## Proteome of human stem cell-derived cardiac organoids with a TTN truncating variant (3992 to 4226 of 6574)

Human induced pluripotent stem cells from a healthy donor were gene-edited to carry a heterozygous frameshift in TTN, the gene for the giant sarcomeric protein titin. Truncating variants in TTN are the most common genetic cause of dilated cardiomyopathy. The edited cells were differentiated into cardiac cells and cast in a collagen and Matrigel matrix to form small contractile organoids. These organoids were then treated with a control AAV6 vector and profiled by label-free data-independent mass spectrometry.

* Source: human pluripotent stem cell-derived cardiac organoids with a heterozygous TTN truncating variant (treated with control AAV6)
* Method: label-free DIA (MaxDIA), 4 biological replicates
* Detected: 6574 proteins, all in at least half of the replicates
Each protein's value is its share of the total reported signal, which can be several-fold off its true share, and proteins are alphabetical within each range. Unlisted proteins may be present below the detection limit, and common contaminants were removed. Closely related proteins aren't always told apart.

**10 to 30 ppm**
{"Symbol": "ABCB7", "Description": "Iron-sulfur clusters transporter ABCB7, mitochondrial"}
{"Symbol": "AFAP1L1", "Description": "Actin filament-associated protein 1-like 1"}
{"Symbol": "AGTPBP1", "Description": "Cytosolic carboxypeptidase 1"}
{"Symbol": "ALG2", "Description": "Alpha-1,3/1,6-mannosyltransferase ALG2"}
{"Symbol": "ANAPC1", "Description": "Anaphase-promoting complex subunit 1"}
{"Symbol": "ANGPTL4", "Description": "Angiopoietin-related protein 4"}
{"Symbol": "ANKRD50", "Description": "Ankyrin repeat domain-containing protein 50"}
{"Symbol": "ANTXR1", "Description": "Anthrax toxin receptor 1"}
{"Symbol": "ARL2BP", "Description": "ADP-ribosylation factor-like protein 2-binding protein"}
{"Symbol": "ARMC8", "Description": "Armadillo repeat-containing protein 8"}
{"Symbol": "ASAP2", "Description": "Arf-GAP with SH3 domain, ANK repeat and PH domain-containing protein 2"}
{"Symbol": "ATG4B", "Description": "Cysteine protease ATG4B"}
{"Symbol": "ATG7", "Description": "Ubiquitin-like modifier-activating enzyme ATG7"}
{"Symbol": "ATP11B", "Description": "Phospholipid-transporting ATPase IF"}
{"Symbol": "ATP1B4", "Description": "Protein ATP1B4"}
{"Symbol": "ATP6V1C1", "Description": "V-type proton ATPase subunit C 1"}
{"Symbol": "BPNT2", "Description": "Golgi-resident adenosine 3',5'-bisphosphate 3'-phosphatase"}
{"Symbol": "BRD3", "Description": "Bromodomain-containing protein 3"}
{"Symbol": "BRD4", "Description": "Bromodomain-containing protein 4"}
{"Symbol": "CD2BP2", "Description": "CD2 antigen cytoplasmic tail-binding protein 2"}
{"Symbol": "CDC123", "Description": "Translation initiation factor eIF2 assembly protein"}
{"Symbol": "CDC23", "Description": "Cell division cycle protein 23 homolog"}
{"Symbol": "CDKN2AIP", "Description": "CDKN2A-interacting protein"}
{"Symbol": "CERS6", "Description": "Ceramide synthase 6"}
{"Symbol": "CHSY1", "Description": "Chondroitin sulfate synthase 1"}
{"Symbol": "CLEC16A", "Description": "Protein CLEC16A"}
{"Symbol": "CNOT7", "Description": "CCR4-NOT transcription complex subunit 7"}
{"Symbol": "COL21A1", "Description": "Collagen alpha-1(XXI) chain"}
{"Symbol": "COQ8A", "Description": "Atypical kinase COQ8A, mitochondrial"}
{"Symbol": "CPNE5", "Description": "Copine-5"}
{"Symbol": "CYFIP1", "Description": "Cytoplasmic FMR1-interacting protein 1"}
{"Symbol": "DAB1", "Description": "Disabled homolog 1"}
{"Symbol": "DBR1", "Description": "Lariat debranching enzyme"}
{"Symbol": "DDX52", "Description": "Probable ATP-dependent RNA helicase DDX52"}
{"Symbol": "DEGS1", "Description": "Sphingolipid delta(4)-desaturase DES1"}
{"Symbol": "DHFR/DHFR2", "Description": "Dihydrofolate reductase"}
{"Symbol": "DNMT1", "Description": "DNA (cytosine-5)-methyltransferase 1"}
{"Symbol": "DOCK7", "Description": "Dedicator of cytokinesis protein 7"}
{"Symbol": "DTD1", "Description": "D-aminoacyl-tRNA deacylase 1"}
{"Symbol": "EHMT1", "Description": "Histone-lysine N-methyltransferase EHMT1"}
{"Symbol": "EMC10", "Description": "ER membrane protein complex subunit 10"}
{"Symbol": "EMC3", "Description": "ER membrane protein complex subunit 3"}
{"Symbol": "ERLEC1", "Description": "Endoplasmic reticulum lectin 1"}
{"Symbol": "ESYT2", "Description": "Extended synaptotagmin-2"}
{"Symbol": "FASTKD2", "Description": "FAST kinase domain-containing protein 2, mitochondrial"}
{"Symbol": "FBXO3", "Description": "F-box only protein 3"}
{"Symbol": "FKBP11", "Description": "Peptidyl-prolyl cis-trans isomerase FKBP11"}
{"Symbol": "GALNS", "Description": "N-acetylgalactosamine-6-sulfatase"}
{"Symbol": "GATD1", "Description": "Glutamine amidotransferase-like class 1 domain-containing protein 1"}
{"Symbol": "GCLM", "Description": "Glutamate--cysteine ligase regulatory subunit"}
{"Symbol": "GOLGA7", "Description": "Golgin subfamily A member 7"}
{"Symbol": "GOLT1B", "Description": "Vesicle transport protein GOT1B"}
{"Symbol": "GTF2H2C/GTF2H2", "Description": "General transcription factor IIH subunit 2-like protein"}
{"Symbol": "HDAC3", "Description": "Histone deacetylase 3"}
{"Symbol": "HIRA", "Description": "Protein HIRA"}
{"Symbol": "IGSF3", "Description": "Immunoglobulin superfamily member 3"}
{"Symbol": "INPPL1", "Description": "Phosphatidylinositol 3,4,5-trisphosphate 5-phosphatase 2"}
{"Symbol": "KIF11", "Description": "Kinesin-like protein KIF11"}
{"Symbol": "KIF21A", "Description": "Kinesin-like protein KIF21A"}
{"Symbol": "LCLAT1", "Description": "Lysocardiolipin acyltransferase 1"}
{"Symbol": "LDLR", "Description": "Low-density lipoprotein receptor"}
{"Symbol": "LIX1L", "Description": "LIX1-like protein"}
{"Symbol": "LPGAT1", "Description": "Acyl-CoA:lysophosphatidylglycerol acyltransferase 1"}
{"Symbol": "MED1", "Description": "Mediator of RNA polymerase II transcription subunit 1"}
{"Symbol": "MGP", "Description": "Matrix Gla protein"}
{"Symbol": "MOCS2", "Description": "Molybdopterin synthase sulfur carrier subunit"}
{"Symbol": "MRAS", "Description": "Ras-related protein M-Ras"}
{"Symbol": "MTHFS", "Description": "5-formyltetrahydrofolate cyclo-ligase"}
{"Symbol": "MTMR1", "Description": "Phosphatidylinositol-3-phosphate phosphatase MTMR1"}
{"Symbol": "MYH8", "Description": "Myosin-8"}
{"Symbol": "NAT10", "Description": "RNA cytidine acetyltransferase"}
{"Symbol": "NBEA", "Description": "Neurobeachin"}
{"Symbol": "NEFL", "Description": "Neurofilament light polypeptide"}
{"Symbol": "NLE1", "Description": "Notchless protein homolog 1"}
{"Symbol": "NOL9", "Description": "Polynucleotide 5'-hydroxyl-kinase NOL9"}
{"Symbol": "NR2F6", "Description": "Nuclear receptor subfamily 2 group F member 6"}
{"Symbol": "NRM", "Description": "Nurim"}
{"Symbol": "NTN1", "Description": "Netrin-1"}
{"Symbol": "PCDHA7/PCDHA9/PCDHA13/…", "Description": "Protocadherin alpha-7"}
{"Symbol": "PES1", "Description": "Pescadillo homolog"}
{"Symbol": "PEX11B", "Description": "Peroxisomal membrane protein 11B"}
{"Symbol": "PHKA1", "Description": "Phosphorylase b kinase regulatory subunit alpha, skeletal muscle isoform"}
{"Symbol": "PHLDA1", "Description": "Pleckstrin homology-like domain family A member 1"}
{"Symbol": "PICK1", "Description": "PRKCA-binding protein"}
{"Symbol": "POP1", "Description": "Ribonucleases P/MRP protein subunit POP1"}
{"Symbol": "POP4", "Description": "Ribonuclease P protein subunit p29"}
{"Symbol": "PPP1R13B", "Description": "Apoptosis-stimulating of p53 protein 1"}
{"Symbol": "PPP1R3A", "Description": "Protein phosphatase 1 regulatory subunit 3A"}
{"Symbol": "PSMG3", "Description": "Proteasome assembly chaperone 3"}
{"Symbol": "PTEN", "Description": "Phosphatidylinositol 3,4,5-trisphosphate 3-phosphatase and dual-specificity protein phosphatase PTEN"}
{"Symbol": "PTP4A2", "Description": "Protein tyrosine phosphatase type IVA 2"}
{"Symbol": "PUM2", "Description": "Pumilio homolog 2"}
{"Symbol": "RAB2B", "Description": "Ras-related protein Rab-2B"}
{"Symbol": "RASA1", "Description": "Ras GTPase-activating protein 1"}
{"Symbol": "RCL1", "Description": "RNA 3'-terminal phosphate cyclase-like protein"}
{"Symbol": "RIOX1", "Description": "Ribosomal oxygenase 1"}
{"Symbol": "RNASEH2B", "Description": "Ribonuclease H2 subunit B"}
{"Symbol": "RNF114", "Description": "E3 ubiquitin-protein ligase RNF114"}
{"Symbol": "RPUSD2", "Description": "Pseudouridylate synthase RPUSD2"}
{"Symbol": "RRM2", "Description": "Ribonucleoside-diphosphate reductase subunit M2"}
{"Symbol": "SBF1", "Description": "Myotubularin-related protein 5"}
{"Symbol": "SEMA4C", "Description": "Semaphorin-4C"}
{"Symbol": "SH3BGRL2", "Description": "SH3 domain-binding glutamic acid-rich-like protein 2"}
{"Symbol": "SLC12A7", "Description": "Solute carrier family 12 member 7"}
{"Symbol": "SNAP29", "Description": "Synaptosomal-associated protein 29"}
{"Symbol": "SPNS1", "Description": "Protein spinster homolog 1"}
{"Symbol": "STAT4", "Description": "Signal transducer and activator of transcription 4"}
{"Symbol": "TANC2", "Description": "Protein TANC2"}
{"Symbol": "TAOK1", "Description": "Serine/threonine-protein kinase TAO1"}
{"Symbol": "TAP1", "Description": "Antigen peptide transporter 1"}
{"Symbol": "THOC1", "Description": "THO complex subunit 1"}
{"Symbol": "TLE3", "Description": "Transducin-like enhancer protein 3"}
{"Symbol": "TRAFD1", "Description": "TRAF-type zinc finger domain-containing protein 1"}
{"Symbol": "TRIM32", "Description": "E3 ubiquitin-protein ligase TRIM32"}
{"Symbol": "TRMT61A", "Description": "tRNA (adenine(58)-N(1))-methyltransferase catalytic subunit TRMT61A"}
{"Symbol": "TRMT61B", "Description": "tRNA (adenine(58)-N(1))-methyltransferase, mitochondrial"}
{"Symbol": "UBE4A", "Description": "Ubiquitin conjugation factor E4 A"}
{"Symbol": "UBL4A", "Description": "Ubiquitin-like protein 4A"}
{"Symbol": "USP11", "Description": "Ubiquitin carboxyl-terminal hydrolase 11"}
{"Symbol": "UTP15", "Description": "U3 small nucleolar RNA-associated protein 15 homolog"}
{"Symbol": "UTP3", "Description": "Something about silencing protein 10"}
{"Symbol": "VWA5A", "Description": "von Willebrand factor A domain-containing protein 5A"}
{"Symbol": "WASH3P/WASH2P/WASHC1", "Description": "Putative WAS protein family homolog 3"}
{"Symbol": "WASHC3", "Description": "WASH complex subunit 3"}
{"Symbol": "WDR3", "Description": "WD repeat-containing protein 3"}
{"Symbol": "ZFPM2", "Description": "Zinc finger protein ZFPM2"}
{"Symbol": "ZMYM2", "Description": "Zinc finger MYM-type protein 2"}

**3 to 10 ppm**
{"Gene": "ABCB10", "Name": "ATP-binding cassette sub-family B member 10, mitochondrial"}
{"Gene": "ABCF2", "Name": "ATP-binding cassette sub-family F member 2"}
{"Gene": "ABTB2", "Name": "Ankyrin repeat and BTB/POZ domain-containing protein 2"}
{"Gene": "ACOX2", "Name": "Peroxisomal acyl-coenzyme A oxidase 2"}
{"Gene": "AFG2A", "Name": "ATPase family gene 2 protein homolog A"}
{"Gene": "AHCTF1", "Name": "Protein ELYS"}
{"Gene": "ALDOB", "Name": "Fructose-bisphosphate aldolase B"}
{"Gene": "ALKBH4", "Name": "Alpha-ketoglutarate-dependent dioxygenase alkB homolog 4"}
{"Gene": "ALPK3", "Name": "Alpha-protein kinase 3"}
{"Gene": "ANTXR2", "Name": "Anthrax toxin receptor 2"}
{"Gene": "APOBEC3C", "Name": "DNA dC->dU-editing enzyme APOBEC-3C"}
{"Gene": "ARFIP2", "Name": "Arfaptin-2"}
{"Gene": "ARHGEF40", "Name": "Rho guanine nucleotide exchange factor 40"}
{"Gene": "AS3MT", "Name": "Arsenite methyltransferase"}
{"Gene": "ASS1", "Name": "Argininosuccinate synthase"}
{"Gene": "ATR", "Name": "Serine/threonine-protein kinase ATR"}
{"Gene": "BAG1", "Name": "BAG family molecular chaperone regulator 1"}
{"Gene": "BTAF1", "Name": "TATA-binding protein-associated factor 172"}
{"Gene": "CALCOCO1", "Name": "Calcium-binding and coiled-coil domain-containing protein 1"}
{"Gene": "CAPN7", "Name": "Calpain-7"}
{"Gene": "CASP7", "Name": "Caspase-7"}
{"Gene": "CCDC93", "Name": "Coiled-coil domain-containing protein 93"}
{"Gene": "CDK11B", "Name": "Cyclin-dependent kinase 11B"}
{"Gene": "CIP2A", "Name": "Protein CIP2A"}
{"Gene": "CNOT3", "Name": "CCR4-NOT transcription complex subunit 3"}
{"Gene": "COMMD8", "Name": "COMM domain-containing protein 8"}
{"Gene": "CTBS", "Name": "Di-N-acetylchitobiase"}
{"Gene": "CUX1", "Name": "Homeobox protein cut-like 1"}
{"Gene": "DCK", "Name": "Deoxycytidine kinase"}
{"Gene": "DCUN1D5", "Name": "DCN1-like protein 5"}
{"Gene": "EBNA1BP2", "Name": "Probable rRNA-processing protein EBP2"}
{"Gene": "ELP3", "Name": "Elongator complex protein 3"}
{"Gene": "EPN2", "Name": "Epsin-2"}
{"Gene": "EXOSC9", "Name": "Exosome complex component RRP45"}
{"Gene": "FAS", "Name": "Tumor necrosis factor receptor superfamily member 6"}
{"Gene": "FMNL3/FMNL2", "Name": "Formin-like protein 3"}
{"Gene": "GATA6", "Name": "Transcription factor GATA-6"}
{"Gene": "GATB", "Name": "Glutamyl-tRNA(Gln) amidotransferase subunit B, mitochondrial"}
{"Gene": "GTF3C5", "Name": "General transcription factor 3C polypeptide 5"}
{"Gene": "HAX1", "Name": "HCLS1-associated protein X-1"}
{"Gene": "HEATR6", "Name": "HEAT repeat-containing protein 6"}
{"Gene": "HOMER3", "Name": "Homer protein homolog 3"}
{"Gene": "HSBP1", "Name": "Heat shock factor-binding protein 1"}
{"Gene": "ICA1", "Name": "Islet cell autoantigen 1"}
{"Gene": "INTS6", "Name": "Integrator complex subunit 6"}
{"Gene": "KCMF1", "Name": "E3 ubiquitin-protein ligase KCMF1"}
{"Gene": "LARP4", "Name": "La-related protein 4"}
{"Gene": "LGALS7", "Name": "Galectin-7"}
{"Gene": "LUZP1", "Name": "Leucine zipper protein 1"}
{"Gene": "LYN", "Name": "Tyrosine-protein kinase Lyn"}
{"Gene": "MAD1L1", "Name": "Mitotic spindle assembly checkpoint protein MAD1"}
{"Gene": "MAPK12", "Name": "Mitogen-activated protein kinase 12"}
{"Gene": "METTL1", "Name": "tRNA (guanine-N(7)-)-methyltransferase"}
{"Gene": "MGRN1", "Name": "E3 ubiquitin-protein ligase MGRN1"}
{"Gene": "Mgu", "Name": "Uroporphyrinogen-III synthase"}
{"Gene": "MIER1", "Name": "Mesoderm induction early response protein 1"}
{"Gene": "MON2", "Name": "Protein MON2 homolog"}
{"Gene": "MRPL34", "Name": "Large ribosomal subunit protein bL34m"}
{"Gene": "MTMR6", "Name": "Phosphatidylinositol-3,5-bisphosphate 3-phosphatase MTMR6"}
{"Gene": "MVB12B", "Name": "Multivesicular body subunit 12B"}
{"Gene": "MYO5A", "Name": "Unconventional myosin-Va"}
{"Gene": "NEFM", "Name": "Neurofilament medium polypeptide"}
{"Gene": "NEU1", "Name": "Sialidase-1"}
{"Gene": "NPC1", "Name": "NPC intracellular cholesterol transporter 1"}
{"Gene": "OXSM", "Name": "3-oxoacyl-[acyl-carrier-protein] synthase, mitochondrial"}
{"Gene": "PDPK1/PDPK2P", "Name": "3-phosphoinositide-dependent protein kinase 1"}
{"Gene": "PFKFB2", "Name": "6-phosphofructo-2-kinase/fructose-2,6-bisphosphatase 2"}
{"Gene": "PIBF1", "Name": "Progesterone-induced-blocking factor 1"}
{"Gene": "PNKP", "Name": "Bifunctional polynucleotide phosphatase/kinase"}
{"Gene": "POLG2", "Name": "DNA polymerase subunit gamma-2"}
{"Gene": "PRPF38A", "Name": "Pre-mRNA-splicing factor 38A"}
{"Gene": "PSEN1", "Name": "Presenilin-1"}
{"Gene": "PSIP1", "Name": "PC4 and SFRS1-interacting protein"}
{"Gene": "RAB8B", "Name": "Ras-related protein Rab-8B"}
{"Gene": "RAB9B", "Name": "Ras-related protein Rab-9B"}
{"Gene": "RBBP5", "Name": "Retinoblastoma-binding protein 5"}
{"Gene": "RBPJ", "Name": "Recombining binding protein suppressor of hairless"}
{"Gene": "RC3H2/RC3H1", "Name": "Roquin-2"}
{"Gene": "RCN3", "Name": "Reticulocalbin-3"}
{"Gene": "RCOR3", "Name": "REST corepressor 3"}
{"Gene": "RPAP3", "Name": "RNA polymerase II-associated protein 3"}
{"Gene": "RPL7L1", "Name": "Ribosomal protein uL30-like"}
{"Gene": "SAAL1", "Name": "Protein SAAL1"}
{"Gene": "SCRN3", "Name": "Secernin-3"}
{"Gene": "SEMA4B", "Name": "Semaphorin-4B"}
{"Gene": "SENP8", "Name": "Sentrin-specific protease 8"}
{"Gene": "SERPINB2", "Name": "Plasminogen activator inhibitor 2"}
{"Gene": "SGCD", "Name": "Delta-sarcoglycan"}
{"Gene": "SH3BP4", "Name": "SH3 domain-binding protein 4"}
{"Gene": "SIPA1L2", "Name": "Signal-induced proliferation-associated 1-like protein 2"}
{"Gene": "SMARCA2", "Name": "SWI/SNF-related matrix-associated actin-dependent regulator of chromatin subfamily A member 2"}
{"Gene": "SMARCD1", "Name": "SWI/SNF-related matrix-associated actin-dependent regulator of chromatin subfamily D member 1"}
{"Gene": "SMPDL3A", "Name": "Cyclic GMP-AMP phosphodiesterase SMPDL3A"}
{"Gene": "SRA1", "Name": "Steroid receptor RNA activator 1"}
{"Gene": "SYNPO", "Name": "Synaptopodin"}
{"Gene": "TGFB2", "Name": "Transforming growth factor beta-2 proprotein"}
{"Gene": "THOC7", "Name": "THO complex subunit 7"}
{"Gene": "TJAP1", "Name": "Tight junction-associated protein 1"}
{"Gene": "TRAPPC6B", "Name": "Trafficking protein particle complex subunit 6B"}
{"Gene": "TRIP10", "Name": "Cdc42-interacting protein 4"}
{"Gene": "UNC45A", "Name": "Protein unc-45 homolog A"}
{"Gene": "VAMP7", "Name": "Vesicle-associated membrane protein 7"}
{"Gene": "VIRMA", "Name": "Protein virilizer homolog"}
{"Gene": "VPS11", "Name": "Vacuolar protein sorting-associated protein 11 homolog"}
{"Gene": "WDR43", "Name": "WD repeat-containing protein 43"}
{"Gene": "WDR74", "Name": "WD repeat-containing protein 74"}
{"Gene": "WRNIP1", "Name": "ATPase WRNIP1"}
{"Gene": "YIPF5", "Name": "Protein YIPF5"}